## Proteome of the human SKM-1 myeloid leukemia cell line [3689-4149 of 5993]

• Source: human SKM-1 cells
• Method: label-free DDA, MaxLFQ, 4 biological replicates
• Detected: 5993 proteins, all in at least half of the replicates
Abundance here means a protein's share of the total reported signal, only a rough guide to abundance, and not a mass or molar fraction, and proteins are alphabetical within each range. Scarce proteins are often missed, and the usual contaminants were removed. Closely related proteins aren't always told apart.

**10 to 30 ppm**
• AACS Acetoacetyl-CoA synthetase
• AAR2 Protein AAR2 homolog
• AASS Alpha-aminoadipic semialdehyde synthase, mitochondrial
• ABCD1 ATP-binding cassette sub-family D member 1
• ABHD16A Phosphatidylserine lipase ABHD16A
• ABI3 ABI gene family member 3
• ABT1 Activator of basal transcription 1
• ACOT9 Acyl-coenzyme A thioesterase 9, mitochondrial
• ACOX3 Peroxisomal acyl-coenzyme A oxidase 3
• ACSF2 Medium-chain acyl-CoA ligase ACSF2, mitochondrial
• ACTR10 Actin-related protein 10
• ADAM17 Disintegrin and metalloproteinase domain-containing protein 17
• AFG1L AFG1-like ATPase
• AGA N(4)-(beta-N-acetylglucosaminyl)-L-asparaginase
• AGPAT2 1-acyl-sn-glycerol-3-phosphate acyltransferase beta
• AKT1 RAC-alpha serine/threonine-protein kinase
• AKT2 RAC-beta serine/threonine-protein kinase
• ALDH3B1 Aldehyde dehydrogenase family 3 member B1
• ALKBH1 Nucleic acid dioxygenase ALKBH1
• AMPD3 AMP deaminase 3
• ANAPC5 Anaphase-promoting complex subunit 5
• ANKLE2 Ankyrin repeat and LEM domain-containing protein 2
• ANKRD27 Ankyrin repeat domain-containing protein 27
• AP1S1 AP-1 complex subunit sigma-1A
• APOOL MICOS complex subunit MIC27
• ARF6 ADP-ribosylation factor 6
• ARFGAP3 ADP-ribosylation factor GTPase-activating protein 3
• ARFIP2 Arfaptin-2
• ARHGAP18 Rho GTPase-activating protein 18
• ARK2N Protein ARK2N
• ARL1 ADP-ribosylation factor-like protein 1
• ARL6IP4 ADP-ribosylation factor-like protein 6-interacting protein 4
• ARMCX3 Armadillo repeat-containing X-linked protein 3
• ASCC1 Activating signal cointegrator 1 complex subunit 1
• ATP11B Phospholipid-transporting ATPase IF
• ATP6V1D V-type proton ATPase subunit D
• AVEN Cell death regulator Aven
• BAG5 BAG family molecular chaperone regulator 5
• BECN1 Beclin-1
• BLOC1S5 Biogenesis of lysosome-related organelles complex 1 subunit 5
• BLTP3A Bridge-like lipid transfer protein family member 3A
• BNIP2 BCL2/adenovirus E1B 19 kDa protein-interacting protein 2
• BRD8 Bromodomain-containing protein 8
• C11orf54 Ester hydrolase C11orf54
• CAMK1D Calcium/calmodulin-dependent protein kinase type 1D
• CAPN7 Calpain-7
• CBFA2T3 Protein CBFA2T3
• CBR3 Carbonyl reductase [NADPH] 3
• CCDC134 Coiled-coil domain-containing protein 134
• CCNK Cyclin-K
• CCNL1 Cyclin-L1
• CCNT1 Cyclin-T1
• CD276 CD276 antigen
• CD38 ADP-ribosyl cyclase/cyclic ADP-ribose hydrolase 1
• CD55 Complement decay-accelerating factor
• CD63 CD63 antigen
• CDAN1 Codanin-1
• CDC20 Cell division cycle protein 20 homolog
• CDCA5 Sororin
• CDCA8 Borealin
• CDK7 Cyclin-dependent kinase 7
• CDK9 Cyclin-dependent kinase 9
• CEBPB CCAAT/enhancer-binding protein beta
• CEP85 Centrosomal protein of 85 kDa
• CETN2 Centrin-2
• CFAP20 Cilia- and flagella-associated protein 20
• CFD Complement factor D
• CGAS Cyclic GMP-AMP synthase
• CGN Cingulin
• CGREF1 Cell growth regulator with EF hand domain protein 1
• CHD8 Chromodomain-helicase-DNA-binding protein 8
• CHEK1 Serine/threonine-protein kinase Chk1
• CHMP1B Charged multivesicular body protein 1b
• CHMP2A Charged multivesicular body protein 2a
• CHRAC1 Chromatin accessibility complex protein 1
• CLCN7 H(+)/Cl(-) exchange transporter 7
• CLEC16A Protein CLEC16A
• CLK3 Dual specificity protein kinase CLK3
• CLYBL Citramalyl-CoA lyase, mitochondrial
• CMTR1 Cap-specific mRNA (nucleoside-2'-O-)-methyltransferase 1
• CNOT11 CCR4-NOT transcription complex subunit 11
• CNOT2 CCR4-NOT transcription complex subunit 2
• CNOT7 CCR4-NOT transcription complex subunit 7
• CNTRL Centriolin
• COA3 Cytochrome c oxidase assembly factor 3 homolog, mitochondrial
• COG1 Conserved oligomeric Golgi complex subunit 1
• COG6 Conserved oligomeric Golgi complex subunit 6
• COG7 Conserved oligomeric Golgi complex subunit 7
• COPS7A COP9 signalosome complex subunit 7a
• COQ7 NADPH-dependent 3-demethoxyubiquinone 3-hydroxylase, mitochondrial
• COQ8B Atypical kinase COQ8B, mitochondrial
• COX7B Cytochrome c oxidase subunit 7B, mitochondrial
• COX8A Cytochrome c oxidase subunit 8A, mitochondrial
• CPM Carboxypeptidase M
• CPSF4 Cleavage and polyadenylation specificity factor subunit 4
• CRYZL1 Quinone oxidoreductase-like protein 1
• CTNNB1 Catenin beta-1
• CTPS2 CTP synthase 2
• CXCR2 C-X-C chemokine receptor type 2
• DCP1A mRNA-decapping enzyme 1A
• DCTN3 Dynactin subunit 3
• DDHD2 Triacylglycerol hydrolase DDHD2
• DDX55 ATP-dependent RNA helicase DDX55
• DEGS1 Sphingolipid delta(4)-desaturase DES1
• DENND4A C-myc promoter-binding protein
• DGCR8 Microprocessor complex subunit DGCR8
• DLGAP5 Disks large-associated protein 5
• DMAP1 DNA methyltransferase 1-associated protein 1
• DNAJB6 DnaJ homolog subfamily B member 6
• DNM1 Dynamin-1
• DNMBP Dynamin-binding protein
• DNMT3A DNA (cytosine-5)-methyltransferase 3A
• DOCK5 Dedicator of cytokinesis protein 5
• DOK1 Docking protein 1
• DPH2 2-(3-amino-3-carboxypropyl)histidine synthase subunit 2
• DPP8 Dipeptidyl peptidase 8
• DTD1 D-aminoacyl-tRNA deacylase 1
• EEF2K Eukaryotic elongation factor 2 kinase
• EHBP1L1 EH domain-binding protein 1-like protein 1
• EIF4E2 Eukaryotic translation initiation factor 4E type 2
• EIF4EBP1 Eukaryotic translation initiation factor 4E-binding protein 1
• EIF4EBP2 Eukaryotic translation initiation factor 4E-binding protein 2
• ELOVL5 Very long chain fatty acid elongase 5
• EMC2 ER membrane protein complex subunit 2
• ENDOG Endonuclease G, mitochondrial
• ENO2 Gamma-enolase
• EP300 Histone acetyltransferase p300
• EPN1 Epsin-1
• ERCC6L DNA excision repair protein ERCC-6-like
• ERGIC1 Endoplasmic reticulum-Golgi intermediate compartment protein 1
• EXOC6 Exocyst complex component 6
• EXOSC1 Exosome complex component CSL4
• EZH2 Histone-lysine N-methyltransferase EZH2
• F8A1 40-kDa huntingtin-associated protein
• FADS1 Acyl-CoA (8-3)-desaturase
• FAM20B Glycosaminoglycan xylosylkinase
• FAM32A Protein FAM32A
• FAR1 Fatty acyl-CoA reductase 1
• FASTKD1 FAST kinase domain-containing protein 1, mitochondrial
• FBXL6 F-box/LRR-repeat protein 6
• FBXO30 F-box only protein 30
• FBXO7 F-box only protein 7
• FCGR2A Low affinity immunoglobulin gamma Fc region receptor II-a
• FCHO1 F-BAR domain only protein 1
• FIBP Acidic fibroblast growth factor intracellular-binding protein
• FKBPL FK506-binding protein-like
• FNBP4 Formin-binding protein 4
• FNDC3B Fibronectin type III domain-containing protein 3B
• FXN Frataxin, mitochondrial
• FYB1 FYN-binding protein 1
• GATB Glutamyl-tRNA(Gln) amidotransferase subunit B, mitochondrial
• GCFC2 Intron Large complex component GCFC2
• GGPS1 Geranylgeranyl pyrophosphate synthase
• GIPC1 PDZ domain-containing protein GIPC1
• GMPR2 GMP reductase 2
• GNG2 Guanine nucleotide-binding protein G(I)/G(S)/G(O) subunit gamma-2
• GOLPH3L Golgi phosphoprotein 3-like
• GPATCH8 G patch domain-containing protein 8
• GPSM3 G-protein-signaling modulator 3
• GSE1 Genetic suppressor element 1
• GTF2H2/GTF2H2C General transcription factor IIH subunit 2
• H7C417 CRAL-TRIO domain-containing protein
• HACL1 2-hydroxyacyl-CoA lyase 1
• HAUS6 HAUS augmin-like complex subunit 6
• HELZ Probable helicase with zinc finger domain
• HEXIM1 Protein HEXIM1
• HIGD2A HIG1 domain family member 2A, mitochondrial
• HLA-DRB1 HLA class II histocompatibility antigen, DRB1 beta chain
• HMCES Abasic site processing protein HMCES
• HNMT Histamine N-methyltransferase
• HOMER1 Homer protein homolog 1
• HPS6 BLOC-2 complex member HPS6
• IFT25 Intraflagellar transport protein 25 homolog
• IL17RA Interleukin-17 receptor A
• INPP1 Inositol polyphosphate 1-phosphatase
• INTS11 Integrator complex subunit 11
• INTS14 Integrator complex subunit 14
• INTS2 Integrator complex subunit 2
• IRF3 Interferon regulatory factor 3
• ITM2B Integral membrane protein 2B
• JAK1 Tyrosine-protein kinase JAK1
• KAT2A Histone acetyltransferase KAT2A
• KATNA1 Katanin p60 ATPase-containing subunit A1
• KBTBD11 Kelch repeat and BTB domain-containing protein 11
• KDM5C Lysine-specific demethylase 5C
• KHDC4 KH homology domain-containing protein 4
• KIAA2013 Uncharacterized protein KIAA2013
• KIF21A Kinesin-like protein KIF21A
• KLF16 Krueppel-like factor 16
• LACC1 Purine nucleoside phosphorylase LACC1
• LAMC1 Laminin subunit gamma-1
• LAMTOR2 Ragulator complex protein LAMTOR2
• LARP4 La-related protein 4
• LGALS12 Galectin-12
• LIN7A Protein lin-7 homolog A
• LLGL1 Lethal(2) giant larvae protein homolog 1
• LRRC57 Leucine-rich repeat-containing protein 57
• LRSAM1 E3 ubiquitin-protein ligase LRSAM1
• LRWD1 Leucine-rich repeat and WD repeat-containing protein 1
• LSM1 U6 snRNA-associated Sm-like protein LSm1
• MAEA E3 ubiquitin-protein transferase MAEA
• MAN2A1 Alpha-mannosidase 2
• MAP2K4 Dual specificity mitogen-activated protein kinase kinase 4
• MAP2K7 Dual specificity mitogen-activated protein kinase kinase 7
• MAPK1IP1L MAPK-interacting and spindle-stabilizing protein-like
• MARCHF5 E3 ubiquitin-protein ligase MARCHF5
• MBD4 Methyl-CpG-binding domain protein 4
• MCM3AP Germinal-center associated nuclear protein
• MECP2 Methyl-CpG-binding protein 2
• MECR Enoyl-[acyl-carrier-protein] reductase, mitochondrial
• MED12 Mediator of RNA polymerase II transcription subunit 12
• MED14 Mediator of RNA polymerase II transcription subunit 14
• MED15 Mediator of RNA polymerase II transcription subunit 15
• MED16 Mediator of RNA polymerase II transcription subunit 16
• MED4 Mediator of RNA polymerase II transcription subunit 4
• Mgu Uroporphyrinogen-III synthase
• MIER1 Mesoderm induction early response protein 1
• MIF4GD MIF4G domain-containing protein
• MKLN1 Muskelin
• MKRN2 E3 ubiquitin-protein ligase makorin-2
• MLLT1 Protein ENL
• MLYCD Malonyl-CoA decarboxylase, mitochondrial
• MPC2 Mitochondrial pyruvate carrier 2
• MRPL20 Large ribosomal subunit protein bL20m
• MRPL34 Large ribosomal subunit protein bL34m
• MRPL54 Large ribosomal subunit protein mL54
• MRPL55 Large ribosomal subunit protein mL55
• MRPS10 Small ribosomal subunit protein uS10m
• MRPS12 Small ribosomal subunit protein uS12m
• MRPS14 Small ribosomal subunit protein uS14m
• MRPS17 Small ribosomal subunit protein uS17m
• MRPS33 Small ribosomal subunit protein mS33
• MTCH1 Mitochondrial carrier homolog 1
• MTHFS 5-formyltetrahydrofolate cyclo-ligase
• MTMR14 Phosphatidylinositol-3,5-bisphosphate 3-phosphatase MTMR14
• MTMR6 Phosphatidylinositol-3,5-bisphosphate 3-phosphatase MTMR6
• MVP Major vault protein
• MYD88 Myeloid differentiation primary response protein MyD88
• MYO1C Unconventional myosin-Ic
• NAT1 Arylamine N-acetyltransferase 1
• NCAPG2 Condensin-2 complex subunit G2
• NCK1 SH2/SH3 adapter protein NCK1
• NCKIPSD NCK-interacting protein with SH3 domain
• NELFE Negative elongation factor E
• NEU1 Sialidase-1
• NF1 Neurofibromin
• NFKB2 Nuclear factor NF-kappa-B p100 subunit
• NFKBIE NF-kappa-B inhibitor epsilon
• NGLY1 Peptide-N(4)-(N-acetyl-beta-glucosaminyl)asparagine amidase
• NHERF2 Na(+)/H(+) exchange regulatory cofactor NHE-RF2
• NHSL2 NHS-like protein 2
• NLRX1 NLR family member X1
• NOP10 H/ACA ribonucleoprotein complex subunit 3
• NOTCH1 Neurogenic locus notch homolog protein 1
• NPEPL1 Probable aminopeptidase NPEPL1
• NQO1 NAD(P)H dehydrogenase [quinone] 1
• NR2C2AP Nuclear receptor 2C2-associated protein
• NRBF2 Nuclear receptor-binding factor 2
• NSMCE1 Non-structural maintenance of chromosomes element 1 homolog
• NSMCE2 E3 SUMO-protein ligase NSE2
• NSRP1 Nuclear speckle splicing regulatory protein 1
• NSUN4 5-cytosine rRNA methyltransferase NSUN4
• NT5C 5'(3')-deoxyribonucleotidase, cytosolic type
• NUDT12 NAD-capped RNA hydrolase NUDT12
• NUDT16L1 Tudor-interacting repair regulator protein
• NUMB Protein numb homolog
• NXT2 NTF2-related export protein 2
• ODR4 Protein odr-4 homolog
• ORC4 Origin recognition complex subunit 4
• ORC5 Origin recognition complex subunit 5
• OVCA2 Esterase OVCA2
• PANK4 4'-phosphopantetheine phosphatase
• PAPSS2 Bifunctional 3'-phosphoadenosine 5'-phosphosulfate synthase 2
• PAXBP1 PAX3- and PAX7-binding protein 1
• PCIF1 mRNA (2'-O-methyladenosine-N(6)-)-methyltransferase
• PCYOX1L Prenylcysteine oxidase 1-like
• PDCD2L Programmed cell death protein 2-like
• PDP1 [Pyruvate dehydrogenase [acetyl-transferring]]-phosphatase 1, mitochondrial
• PDPK1/PDPK2P 3-phosphoinositide-dependent protein kinase 1
• PDRG1 p53 and DNA damage-regulated protein 1
• PEX16 Peroxisomal membrane protein PEX16
• PEX3 Peroxisomal biogenesis factor 3
• PHACTR3 Phosphatase and actin regulator 3
• PHAX Phosphorylated adapter RNA export protein
• PHF14 PHD finger protein 14
• PHF8 Histone lysine demethylase PHF8
• PHKG2 Phosphorylase b kinase gamma catalytic chain, liver/testis isoform
• PIAS1 E3 SUMO-protein ligase PIAS1
• PIGK GPI-anchor transamidase
• PIH1D1 PIH1 domain-containing protein 1
• PIK3C3 Phosphatidylinositol 3-kinase catalytic subunit type 3
• PLGRKT Plasminogen receptor (KT)
• PLSCR1 Phospholipid scramblase 1
• POGLUT1 Protein O-glucosyltransferase 1
• POGLUT2 Protein O-glucosyltransferase 2
• POLR1G DNA-directed RNA polymerase I subunit RPA34
• POLR2D DNA-directed RNA polymerase II subunit RPB4
• POLR2G DNA-directed RNA polymerase II subunit RPB7
• POLR2L DNA-directed RNA polymerases I, II, and III subunit RPABC5
• POLR3B DNA-directed RNA polymerase III subunit RPC2
• POLR3C DNA-directed RNA polymerase III subunit RPC3
• POLR3E DNA-directed RNA polymerase III subunit RPC5
• POMP Proteasome maturation protein
• POU2F1 POU domain, class 2, transcription factor 1
• PPP2R5C Serine/threonine-protein phosphatase 2A 56 kDa regulatory subunit gamma isoform
• PPP3CB Serine/threonine-protein phosphatase 2B catalytic subunit beta isoform
• PRKACA cAMP-dependent protein kinase catalytic subunit alpha
• PTGR2 Prostaglandin reductase 2
• PTK7 Inactive tyrosine-protein kinase 7
• PYM1 Partner of Y14 and mago
• QSOX2 Sulfhydryl oxidase 2
• RAB34 Ras-related protein Rab-34
• RAB5A Ras-related protein Rab-5A
• RAB5B Ras-related protein Rab-5B
• RABEP2 Rab GTPase-binding effector protein 2
• RABGAP1L Rab GTPase-activating protein 1-like
• RABIF Guanine nucleotide exchange factor MSS4
• RACGAP1 Rac GTPase-activating protein 1
• RAMAC RNA guanine-N7 methyltransferase activating subunit
• RASA2 Ras GTPase-activating protein 2
• RBM33 RNA-binding protein 33
• RBMS1 RNA-binding motif, single-stranded-interacting protein 1
• RDH11 Retinol dehydrogenase 11
• REEP4 Receptor expression-enhancing protein 4
• REEP6 Receptor expression-enhancing protein 6
• RFX1 MHC class II regulatory factor RFX1
• RFX5 DNA-binding protein RFX5
• RIMOC1 RAB7A-interacting MON1-CCZ1 complex subunit 1
• RING1 E3 ubiquitin-protein ligase RING1
• RIOK2 Serine/threonine-protein kinase RIO2
• RIOX1 Ribosomal oxygenase 1
• RMDN3 Regulator of microtubule dynamics protein 3
• RPS6KA4 Ribosomal protein S6 kinase alpha-4
• RPUSD3 Mitochondrial mRNA pseudouridine synthase RPUSD3
• RPUSD4 Pseudouridylate synthase RPUSD4, mitochondrial
• RRAGA/RRAGB Ras-related GTP-binding protein A
• RXRA Retinoic acid receptor RXR-alpha
• SAP30 Histone deacetylase complex subunit SAP30
• SCAP Sterol regulatory element-binding protein cleavage-activating protein
• SCARB1 Scavenger receptor class B member 1
• SCARB2 Lysosome membrane protein 2
• SCD Stearoyl-CoA desaturase
• SCRN3 Secernin-3
• SELENOK Selenoprotein K
• SEPHS2 Selenide, water dikinase 2
• SEPTIN3 Neuronal-specific septin-3
• SEPTIN5 Septin-5
• SETD1A Histone-lysine N-methyltransferase SETD1A
• SETD2 Histone-lysine N-methyltransferase SETD2
• SGF29 SAGA-associated factor 29
• SHKBP1 SH3KBP1-binding protein 1
• SIL1 Nucleotide exchange factor SIL1
• SLAIN2 SLAIN motif-containing protein 2
• SLC12A2 Solute carrier family 12 member 2
• SLC25A4 ADP/ATP translocase 1
• SLC27A4 Long-chain fatty acid transport protein 4
• SLC2A3/SLC2A14 Solute carrier family 2, facilitated glucose transporter member 3
• SLC39A11 Zinc transporter ZIP11
• SLC39A14 Metal cation symporter ZIP14
• SLC5A6 Sodium-dependent multivitamin transporter
• SLC7A1 High affinity cationic amino acid transporter 1
• SMAD1 Mothers against decapentaplegic homolog 1
• SMAD2 Mothers against decapentaplegic homolog 2
• SMAD4 Mothers against decapentaplegic homolog 4
• SMG1 Serine/threonine-protein kinase SMG1
• SMG7 Nonsense-mediated mRNA decay factor SMG7
• SMYD3 Histone-lysine N-methyltransferase SMYD3
• SNUPN Snurportin-1
• SOAT1 Sterol O-acyltransferase 1
• SORBS3 Vinexin
• SP1 Transcription factor Sp1
• SP3 Transcription factor Sp3
• SPAG7 Sperm-associated antigen 7
• SPAST Spastin
• SPTY2D1 Protein SPT2 homolog
• SRC Proto-oncogene tyrosine-protein kinase Src
• SRPK2 SRSF protein kinase 2
• STAG2 Cohesin subunit SA-2
• STAT5B Signal transducer and activator of transcription 5B
• STK17B Serine/threonine-protein kinase 17B
• STK38 Serine/threonine-protein kinase 38
• STRN4 Striatin-4
• STX12 Syntaxin-12
• STX18 Syntaxin-18
• STX5 Syntaxin-5
• STX8 Syntaxin-8
• STXBP5 Syntaxin-binding protein 5
• TAF2 Transcription initiation factor TFIID subunit 2
• TAF5 Transcription initiation factor TFIID subunit 5
• TAMM41 Phosphatidate cytidylyltransferase, mitochondrial
• TARBP1 tRNA (guanosine(18)-2'-O)-methyltransferase TARBP1
• TBC1D13 TBC1 domain family member 13
• TBC1D22A TBC1 domain family member 22A
• TBC1D24 TBC1 domain family member 24
• TBCC Tubulin-specific chaperone C
• TBK1 Serine/threonine-protein kinase TBK1
• TCAF1 TRPM8 channel-associated factor 1
• TCF20 Transcription factor 20
• TDP1 Tyrosyl-DNA phosphodiesterase 1
• TEX2 Testis-expressed protein 2
• TFCP2 Alpha-globin transcription factor CP2
• TIMELESS Protein timeless homolog
• TMEM11 Transmembrane protein 11, mitochondrial
• TMEM167A Protein kish-A
• TMEM63A Mechanosensitive cation channel TMEM63A
• TMEM87A Transmembrane protein 87A
• TMEM9 Proton-transporting V-type ATPase complex assembly regulator TMEM9
• TNIP1 TNFAIP3-interacting protein 1
• TOPBP1 DNA topoisomerase 2-binding protein 1
• TPM1 Tropomyosin alpha-1 chain
• TPRKB EKC/KEOPS complex subunit TPRKB
• TRADD Tumor necrosis factor receptor type 1-associated DEATH domain protein
• TRAF3IP3 TRAF3-interacting JNK-activating modulator
• TRAPPC13 Trafficking protein particle complex subunit 13
• TRAPPC9 Trafficking protein particle complex subunit 9
• TRIM24 Transcription intermediary factor 1-alpha
• TRIM56 E3 ubiquitin-protein ligase TRIM56
• TRMT61A tRNA (adenine(58)-N(1))-methyltransferase catalytic subunit TRMT61A
• TRUB1 Pseudouridylate synthase TRUB1
• TSPAN4 Tetraspanin-4
• TTC19 Tetratricopeptide repeat protein 19, mitochondrial
• UBE2A Ubiquitin-conjugating enzyme E2 A
• UBE2E1 Ubiquitin-conjugating enzyme E2 E1
• UBE2L6 Ubiquitin/ISG15-conjugating enzyme E2 L6
• UBE2R2 Ubiquitin-conjugating enzyme E2 R2
• UBFD1 Ubiquitin domain-containing protein UBFD1
• UBQLN2 Ubiquilin-2
• UBR1 E3 ubiquitin-protein ligase UBR1
• UBXN6 UBX domain-containing protein 6
• UFSP2 Ufm1-specific protease 2
• UHRF2 E3 ubiquitin-protein ligase UHRF2
• UQCC2 Ubiquinol-cytochrome c reductase complex assembly factor 2
• URM1 Ubiquitin-related modifier 1
• USF1 Upstream stimulatory factor 1
• USP16 Ubiquitin carboxyl-terminal hydrolase 16
• USP3 Ubiquitin carboxyl-terminal hydrolase 3
• USP9X Ubiquitin carboxyl-terminal hydrolase 9X
• VKORC1 Vitamin K epoxide reductase complex subunit 1
• VMA21 Vacuolar ATPase assembly integral membrane protein VMA21
• VMP1 Vacuole membrane protein 1
• VPS13A Intermembrane lipid transfer protein VPS13A
• VPS37A Vacuolar protein sorting-associated protein 37A
• VPS45 Vacuolar protein sorting-associated protein 45
• VPS51 Vacuolar protein sorting-associated protein 51 homolog
• VTI1B Vesicle transport through interaction with t-SNAREs homolog 1B
• WDR48 WD repeat-containing protein 48
• WLS Protein wntless homolog
• WRN Bifunctional 3'-5' exonuclease/ATP-dependent helicase WRN
• XRN1 5'-3' exoribonuclease 1
• XXYLT1 Xyloside xylosyltransferase 1
• YEATS4 YEATS domain-containing protein 4
• YTHDF1 YTH domain-containing family protein 1
• ZBTB7A Zinc finger and BTB domain-containing protein 7A
• ZBTB8OS Protein archease
• ZFAND1 AN1-type zinc finger protein 1
• ZGPAT Zinc finger CCCH-type with G patch domain-containing protein
• ZMYND8 MYND-type zinc finger-containing chromatin reader ZMYND8
• ZNF148 Zinc finger protein 148
• ZNF281 Zinc finger protein 281
• ZNF622 Cytoplasmic 60S subunit biogenesis factor ZNF622
• ZNHIT6 Box C/D snoRNA protein 1